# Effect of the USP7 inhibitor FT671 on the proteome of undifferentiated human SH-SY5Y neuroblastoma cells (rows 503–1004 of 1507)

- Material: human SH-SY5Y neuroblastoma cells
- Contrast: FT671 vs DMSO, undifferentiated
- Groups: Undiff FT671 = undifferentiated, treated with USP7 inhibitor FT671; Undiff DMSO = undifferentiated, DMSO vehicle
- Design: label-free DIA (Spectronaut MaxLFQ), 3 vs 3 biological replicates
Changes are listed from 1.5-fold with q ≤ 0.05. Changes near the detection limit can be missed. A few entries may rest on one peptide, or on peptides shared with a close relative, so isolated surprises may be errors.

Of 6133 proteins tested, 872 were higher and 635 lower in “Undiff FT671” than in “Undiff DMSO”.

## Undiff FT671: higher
gene	fold	consistent_replicates
DOCK5	2.7-fold	3/3
SGTB	2.7-fold	3/3
SCG2	2.7-fold	3/3
TRIM36	2.7-fold	3/3
FBN1	2.6-fold	3/3
ATP6V0A1	2.6-fold	3/3
ELP4	2.6-fold	3/3
CAP2	2.6-fold	3/3
MAP1LC3B2/MAP1LC3B	2.6-fold	3/3
DENND10	2.6-fold	3/3
MORN1	2.6-fold	3/3
AGA	2.6-fold	3/3
VAT1	2.6-fold	3/3
GSTK1	2.6-fold	3/3
CD248	2.6-fold	3/3
CRMP1	2.6-fold	3/3
NQO1	2.6-fold	3/3
CTSB	2.6-fold	3/3
PLD3	2.5-fold	3/3
LAMP5	2.5-fold	3/3
NEXN	2.5-fold	3/3
SLC25A1	2.5-fold	3/3
YIF1A	2.5-fold	3/3
TMSB10	2.5-fold	3/3
PACSIN3	2.5-fold	3/3
PLGRKT	2.5-fold	3/3
RAB3A	2.5-fold	3/3
ITGA2	2.5-fold	3/3
BAX	2.5-fold	3/3
ANXA4	2.5-fold	3/3
SNX15	2.5-fold	3/3
NUCB2	2.5-fold	3/3
EHBP1L1	2.5-fold	3/3
SCO2	2.5-fold	3/3
LMCD1	2.5-fold	3/3
DUS4L-BCAP29	2.5-fold	3/3
SH3BGRL3	2.5-fold	3/3
B2M	2.5-fold	3/3
PPM1E	2.5-fold	3/3
PRKAA2	2.5-fold	3/3
NAGLU	2.5-fold	3/3
PLCD1	2.4-fold	3/3
PEG10	2.4-fold	3/3
NAGA	2.4-fold	3/3
DHRS7	2.4-fold	3/3
MB21D2	2.4-fold	3/3
RBPMS	2.4-fold	3/3
HEXA	2.4-fold	3/3
FTH1	2.4-fold	3/3
PTRH1	2.4-fold	3/3
CPT1A	2.4-fold	3/3
EIF2AK3	2.4-fold	3/3
CSRP1	2.4-fold	3/3
APLP2	2.4-fold	3/3
GPC1	2.4-fold	3/3
FUCA1	2.4-fold	3/3
NCOA7	2.4-fold	3/3
HK1	2.4-fold	3/3
DDAH1	2.4-fold	3/3
MAOA	2.4-fold	3/3
CAPN5	2.4-fold	3/3
LAMC1	2.4-fold	3/3
RPS27L	2.4-fold	3/3
ADA	2.4-fold	3/3
REEP3	2.4-fold	3/3
NEFM	2.3-fold	3/3
LRRC8C	2.3-fold	3/3
MFSD10	2.3-fold	3/3
PAM	2.3-fold	3/3
PTGS1	2.3-fold	3/3
RNASET2	2.3-fold	3/3
SRGAP2	2.3-fold	3/3
NT5C1A	2.3-fold	3/3
TANC2	2.3-fold	3/3
DUSP3	2.3-fold	3/3
SMPD1	2.3-fold	3/3
FSTL1	2.3-fold	3/3
CPVL	2.3-fold	3/3
CD59	2.3-fold	2/2
GM2A	2.3-fold	3/3
FAM114A1	2.3-fold	3/3
ACAP2	2.3-fold	3/3
ACSL1	2.3-fold	3/3
GHITM	2.3-fold	3/3
ATP2B4	2.3-fold	3/3
ANO8	2.3-fold	3/3
FHL3	2.3-fold	3/3
WDR47	2.3-fold	3/3
RUFY2	2.3-fold	3/3
MBOAT7	2.3-fold	3/3
EFNB2	2.3-fold	3/3
MYO6	2.3-fold	3/3
CERT1	2.2-fold	3/3
ACTA1	2.2-fold	3/3
HOMER3	2.2-fold	3/3
DLG5	2.2-fold	3/3
NDRG2	2.2-fold	3/3
MICAL1	2.2-fold	3/3
ITGAV	2.2-fold	3/3
BCKDK	2.2-fold	3/3
NFKB2	2.2-fold	3/3
CEND1	2.2-fold	3/3
DAG1	2.2-fold	3/3
AHNAK	2.2-fold	3/3
MIF4GD	2.2-fold	3/3
SEC61A2	2.2-fold	3/3
GYS1	2.2-fold	3/3
EOGT	2.2-fold	3/3
NAXE	2.2-fold	3/3
DNAJC3	2.2-fold	3/3
NHERF2	2.2-fold	3/3
DDT	2.2-fold	3/3
FKBP11	2.2-fold	3/3
CROT	2.2-fold	3/3
TRIM5	2.2-fold	3/3
IVD	2.2-fold	3/3
JUP	2.2-fold	3/3
SEPTIN6	2.2-fold	3/3
H4C1	2.2-fold	3/3
CSRP2	2.2-fold	3/3
GUCY1B1	2.1-fold	3/3
ATP2B1	2.1-fold	3/3
DECR1	2.1-fold	3/3
CLIP2	2.1-fold	3/3
ACAA1	2.1-fold	3/3
CTSA	2.1-fold	3/3
MPC2	2.1-fold	3/3
PBXIP1	2.1-fold	3/3
RTKN2	2.1-fold	2/2
GULP1	2.1-fold	3/3
AGRN	2.1-fold	3/3
DDHD1	2.1-fold	3/3
PNPLA8	2.1-fold	3/3
ALDOC	2.1-fold	3/3
PCDHGC3	2.1-fold	3/3
TPBG	2.1-fold	3/3
EEA1	2.1-fold	3/3
MYO1D	2.1-fold	3/3
P4HA2	2.1-fold	3/3
MRPL35	2.1-fold	3/3
FNDC3A	2.1-fold	3/3
NUMBL	2.1-fold	3/3
CHID1	2.1-fold	3/3
TMEM65	2.1-fold	3/3
HSPB1	2.1-fold	3/3
CD44	2.1-fold	3/3
ABCD3	2.1-fold	3/3
SARDH	2.1-fold	3/3
CDIPT	2.1-fold	3/3
RIPOR1	2.1-fold	3/3
CORO1B	2.1-fold	3/3
CD58	2.1-fold	3/3
SMARCD3	2.1-fold	3/3
CREG1	2.1-fold	3/3
TRAM1	2.1-fold	3/3
SDC2	2.1-fold	3/3
HEXB	2.1-fold	3/3
DHRS7B	2.1-fold	3/3
ARVCF	2.1-fold	3/3
HSD17B8	2.1-fold	3/3
PTS	2.1-fold	3/3
GPX1	2.1-fold	3/3
RPIA	2.1-fold	3/3
ABHD11	2.1-fold	3/3
MRPL9	2.1-fold	3/3
RAI14	2-fold	3/3
TMEM63A	2-fold	3/3
ESYT1	2-fold	3/3
SYNE3	2-fold	3/3
RPL35A	2-fold	3/3
CD99	2-fold	3/3
PTAR1	2-fold	2/2
PLEC	2-fold	3/3
MARK1	2-fold	3/3
SLC1A4	2-fold	3/3
ACADVL	2-fold	3/3
PLXNA4	2-fold	3/3
SOD2	2-fold	3/3
CBX4	2-fold	3/3
MRPL15	2-fold	3/3
SLC35B2	2-fold	3/3
DST	2-fold	3/3
CSNK1G1	2-fold	3/3
FAM169A	2-fold	3/3
UQCRQ	2-fold	3/3
ARSB	2-fold	3/3
GALE	2-fold	3/3
STAT3	2-fold	3/3
LRP1	2-fold	3/3
TWF2	2-fold	3/3
TENM3	2-fold	3/3
CD63	2-fold	3/3
TMOD2	2-fold	3/3
DHRS13	2-fold	3/3
TMEM87B	2-fold	3/3
AAMDC	2-fold	3/3
ATL1	2-fold	3/3
GCLM	2-fold	3/3
UGP2	2-fold	3/3
IAH1	2-fold	3/3
DUSP23	2-fold	3/3
SERPINB1	2-fold	3/3
ABHD5	2-fold	3/3
EPB41L5	2-fold	3/3
PAK1	2-fold	3/3
ABHD12	2-fold	3/3
C2orf72	2-fold	3/3
SSBP2	1.9-fold	3/3
SNX8	1.9-fold	3/3
FNBP1	1.9-fold	3/3
GPX4	1.9-fold	3/3
CLN5	1.9-fold	3/3
TMLHE	1.9-fold	3/3
CD47	1.9-fold	3/3
CASP6	1.9-fold	3/3
PNPLA6	1.9-fold	3/3
ITGB6	1.9-fold	3/3
CAST	1.9-fold	3/3
CYGB	1.9-fold	3/3
IMP4	1.9-fold	3/3
DNAJB2	1.9-fold	3/3
FOXP4	1.9-fold	3/3
VAV2	1.9-fold	3/3
MAP1B	1.9-fold	3/3
ULK3	1.9-fold	3/3
PTPRG	1.9-fold	3/3
FBXO22	1.9-fold	3/3
PITRM1	1.9-fold	3/3
MTCH1	1.9-fold	3/3
SURF1	1.9-fold	3/3
STIM1	1.9-fold	3/3
ATP5MG	1.9-fold	3/3
DOCK10	1.9-fold	3/3
WDR44	1.9-fold	3/3
TNKS1BP1	1.9-fold	3/3
RP2	1.9-fold	3/3
NIT1	1.9-fold	3/3
MYL1/MYL3	1.9-fold	3/3
PON2	1.9-fold	3/3
PPP1R18	1.9-fold	3/3
RBM24/RBM38	1.9-fold	3/3
CKB	1.9-fold	3/3
CAMK1	1.9-fold	3/3
G6PD	1.9-fold	3/3
TRAPPC14	1.9-fold	3/3
SIPA1	1.9-fold	3/3
ANXA1	1.9-fold	3/3
ALG2	1.9-fold	3/3
SNX7	1.9-fold	3/3
NIPSNAP2	1.9-fold	3/3
STK10	1.9-fold	3/3

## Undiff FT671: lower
gene_name	fold	consistent_replicates
BRCA1	2.2-fold	3/3
AKAP1	2.2-fold	3/3
TPX2	2.2-fold	3/3
PRPF38B	2.2-fold	3/3
GLCCI1	2.1-fold	3/3
TXLNG	2.1-fold	3/3
WDR70	2.1-fold	3/3
ZKSCAN1	2.1-fold	3/3
RTL1	2.1-fold	3/3
EYA3	2.1-fold	3/3
HAUS6	2.1-fold	3/3
UPF3B	2.1-fold	3/3
SUB1	2.1-fold	3/3
HLTF	2.1-fold	3/3
RTF2	2.1-fold	3/3
POLD2	2.1-fold	3/3
WDR4	2.1-fold	3/3
ZC3H11A	2.1-fold	3/3
RMI1	2.1-fold	3/3
TERF2	2.1-fold	3/3
BRMS1	2.1-fold	2/2
ATP6V0A2	2.1-fold	3/3
NVL	2.1-fold	3/3
PLS1	2.1-fold	3/3
PUS7	2.1-fold	3/3
UHRF1	2.1-fold	3/3
PCF11	2.1-fold	3/3
CDH6	2.1-fold	3/3
RNASEH2C	2.1-fold	3/3
UBE2E3	2.1-fold	3/3
QTRT2	2.1-fold	3/3
COQ7	2.1-fold	3/3
RSBN1L	2.1-fold	3/3
SATB1	2.1-fold	2/2
RPRD1A	2.1-fold	3/3
NOP9	2.1-fold	3/3
NOP14	2.1-fold	3/3
CLNS1A	2.1-fold	3/3
ELMO1	2.1-fold	3/3
BRPF1	2-fold	3/3
HAUS3	2-fold	3/3
GSE1	2-fold	3/3
IRF2BP2	2-fold	3/3
PUS1	2-fold	3/3
UCK2	2-fold	3/3
HSP90AA4P	2-fold	3/3
ERCC1	2-fold	3/3
PHF23	2-fold	3/3
DIAPH1	2-fold	3/3
SRPK1	2-fold	3/3
RRM1	2-fold	3/3
WDCP	2-fold	3/3
KIF11	2-fold	3/3
C1QTNF3	2-fold	3/3
WDR75	2-fold	3/3
TTI1	2-fold	3/3
HMGB2	2-fold	3/3
CADM1	2-fold	3/3
SLC4A1AP	2-fold	3/3
BRIP1	2-fold	3/3
ALKBH2	2-fold	3/3
DCP1A	2-fold	3/3
ARID4B	2-fold	3/3
PPAT	2-fold	3/3
KNTC1	2-fold	3/3
PAPOLG	2-fold	3/3
GMEB2	2-fold	3/3
SKP2	2-fold	3/3
REPIN1	1.9-fold	3/3
SPAG5	1.9-fold	3/3
RSL1D1	1.9-fold	3/3
BCHE	1.9-fold	3/3
GTF3C3	1.9-fold	3/3
NGRN	1.9-fold	3/3
CENPF	1.9-fold	3/3
HAT1	1.9-fold	3/3
GTF3C1	1.9-fold	3/3
NEMP1	1.9-fold	2/2
DCAF16	1.9-fold	3/3
TOP2A	1.9-fold	3/3
CELF3	1.9-fold	2/2
TLE5	1.9-fold	3/3
RSL24D1	1.9-fold	3/3
NSD2	1.9-fold	3/3
USP3	1.9-fold	3/3
MORC2	1.9-fold	3/3
FSAF1	1.9-fold	3/3
TONSL	1.9-fold	3/3
RCC2	1.9-fold	3/3
FBXO7	1.9-fold	3/3
PDCD2	1.9-fold	3/3
ERI1	1.9-fold	3/3
MBTD1	1.9-fold	3/3
MAK16	1.9-fold	3/3
GIGYF1	1.9-fold	3/3
MYBBP1A	1.9-fold	3/3
MBD3	1.9-fold	3/3
CBX5	1.9-fold	3/3
DDX51	1.9-fold	3/3
PTMA	1.9-fold	3/3
GPALPP1	1.9-fold	3/3
CENPS	1.9-fold	3/3
FDFT1	1.9-fold	3/3
FEN1	1.9-fold	3/3
H1-3	1.9-fold	3/3
ANAPC2	1.9-fold	3/3
SPTBN2	1.9-fold	3/3
RING1	1.9-fold	3/3
VIRMA	1.9-fold	3/3
CDK12	1.9-fold	3/3
EED	1.9-fold	3/3
E2F4	1.9-fold	3/3
TAF5L	1.9-fold	3/3
RFC1	1.9-fold	3/3
WDR74	1.9-fold	3/3
UBN2	1.9-fold	3/3
GATA4	1.9-fold	3/3
SPC24	1.9-fold	3/3
CIAO2A	1.9-fold	3/3
DPH1	1.9-fold	3/3
POLR2E	1.9-fold	3/3
NASP	1.9-fold	3/3
ZWILCH	1.9-fold	3/3
APIP	1.9-fold	3/3
DNTTIP2	1.9-fold	3/3
MAD2L1	1.8-fold	3/3
TAF7	1.8-fold	3/3
MOCS3	1.8-fold	3/3
CTNNA2	1.8-fold	3/3
PRKCA	1.8-fold	3/3
TCF3	1.8-fold	3/3
STX10	1.8-fold	3/3
H1-5	1.8-fold	3/3
ZFP91	1.8-fold	3/3
EPB41	1.8-fold	3/3
NCAPD3	1.8-fold	3/3
NSUN5	1.8-fold	3/3
MCM5	1.8-fold	3/3
H2AX/H2AC21/H2AC1	1.8-fold	3/3
NBN	1.8-fold	3/3
PHC2	1.8-fold	3/3
AAR2	1.8-fold	3/3
CDCA8	1.8-fold	3/3
TLE3	1.8-fold	3/3
TMEM165	1.8-fold	3/3
TWIST1	1.8-fold	3/3
TAGLN	1.8-fold	3/3
AKAP17A	1.8-fold	3/3
COX7C	1.8-fold	3/3
MRTO4	1.8-fold	3/3
BAZ1A	1.8-fold	3/3
NUCKS1	1.8-fold	3/3
BAZ1B	1.8-fold	3/3
PMS1	1.8-fold	3/3
BPTF	1.8-fold	3/3
CGGBP1	1.8-fold	3/3
ARIH2	1.8-fold	3/3
CREBBP	1.8-fold	3/3
LIN37	1.8-fold	3/3
DDX18	1.8-fold	3/3
SPIN1	1.8-fold	3/3
KDM1A	1.8-fold	3/3
SMARCAD1	1.8-fold	3/3
TMA7	1.8-fold	2/2
STAT5B	1.8-fold	3/3
SDE2	1.8-fold	3/3
NCAPH	1.8-fold	3/3
SUPT6H	1.8-fold	3/3
ZMYM2	1.8-fold	3/3
MSH6	1.8-fold	3/3
HEATR3	1.8-fold	3/3
DPH2	1.8-fold	3/3
UBE2S	1.8-fold	3/3
PIH1D1	1.8-fold	3/3
HUWE1	1.8-fold	3/3
SPINDOC	1.8-fold	3/3
NAA40	1.8-fold	3/3
PTPN13	1.8-fold	3/3
NDC80	1.8-fold	3/3
NUB1	1.8-fold	3/3
PUM2	1.8-fold	3/3
USP28	1.8-fold	3/3
ZWINT	1.8-fold	3/3
CFAP298	1.8-fold	3/3
HPF1	1.8-fold	3/3
MRE11	1.8-fold	3/3
VRK1	1.8-fold	3/3
CKS1B	1.8-fold	3/3
POLR1B	1.8-fold	3/3
ESF1	1.8-fold	3/3
ANP32E	1.8-fold	3/3
NOL7	1.8-fold	3/3
SMC2	1.8-fold	3/3
BRD3	1.8-fold	3/3
C9orf78	1.8-fold	3/3
SEPTIN10	1.8-fold	3/3
PHOX2B	1.8-fold	3/3
BUD13	1.7-fold	3/3
PAK1IP1	1.7-fold	3/3
CCNH	1.7-fold	3/3
RAVER1	1.7-fold	3/3
CIP2A	1.7-fold	3/3
HIRA	1.7-fold	3/3
TDP1	1.7-fold	3/3
KIF4A	1.7-fold	3/3
SETMAR	1.7-fold	3/3
MLLT1	1.7-fold	3/3
THAP11	1.7-fold	3/3
BCL7A	1.7-fold	3/3
SMN1	1.7-fold	3/3
MSH2	1.7-fold	3/3
CTCF	1.7-fold	3/3
PDGFRB	1.7-fold	3/3
USP7	1.7-fold	3/3
MCMBP	1.7-fold	3/3
MCM3	1.7-fold	3/3
ECT2	1.7-fold	3/3
LMBR1	1.7-fold	3/3
GLYR1	1.7-fold	3/3
MED8	1.7-fold	3/3
RRP15	1.7-fold	3/3
M6PR	1.7-fold	3/3
PSME3IP1	1.7-fold	3/3
DUT	1.7-fold	3/3
GATAD2B	1.7-fold	3/3
MAU2	1.7-fold	3/3
CDK1	1.7-fold	3/3
MSI2	1.7-fold	3/3
RRP1B	1.7-fold	3/3
BOD1L1	1.7-fold	3/3
GINS3	1.7-fold	3/3
CENPB	1.7-fold	3/3
FAM114A2	1.7-fold	3/3
GGA2	1.7-fold	3/3
ORC4	1.7-fold	3/3
POLR1A	1.7-fold	3/3
ZNF148	1.7-fold	3/3
DDR2	1.7-fold	3/3
ARID1A	1.7-fold	3/3
KAT5	1.7-fold	3/3
WDR33	1.7-fold	3/3
SHD	1.7-fold	3/3
SMAP	1.7-fold	3/3
KIF26B	1.7-fold	3/3
ERLIN1	1.7-fold	3/3
RAD21	1.7-fold	3/3
PCNA	1.7-fold	3/3
MAF1	1.7-fold	3/3
CHD4	1.7-fold	3/3
FAU	1.7-fold	3/3
ZNF598	1.7-fold	3/3